Title: Lysophosphatidylcholines and phosphatidylcholines in plasma of mock-infected golden Syrian hamsters

Blood plasma was taken from female golden Syrian hamsters four days after a mock intranasal inoculation; they served as uninfected controls in a study of SARS-CoV-2 and influenza infection. Lipids were recovered by solid-phase extraction and measured by reversed-phase LC-MS in positive mode. The annotated set is small and consists mainly of lysophosphatidylcholines, which form when one fatty acid is removed from phosphatidylcholine, plus two polyunsaturated phosphatidylcholine species.

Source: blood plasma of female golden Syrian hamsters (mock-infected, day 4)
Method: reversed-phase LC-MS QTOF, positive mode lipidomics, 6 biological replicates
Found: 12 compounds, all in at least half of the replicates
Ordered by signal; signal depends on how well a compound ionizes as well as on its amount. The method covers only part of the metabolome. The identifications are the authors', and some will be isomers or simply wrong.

LPC 16:0; LPC 18:0; LPC 18:2; LPC 18:1; LPC 20:4; LPC 16:1; LPC 20:3; LPC 17:0; LPC 20:2; LPC 14:0.
PC 18:2_22:6; PC 38:6.

LPC 16:0 and LPC 18:0 give the strongest signals, followed by the 18:2 and 18:1 species, the usual pattern for circulating lysophosphatidylcholines. Odd-chain LPC 17:0 and the short-chain LPC 14:0 are minor, and the DHA-containing PC 18:2_22:6 is near the bottom of this short list.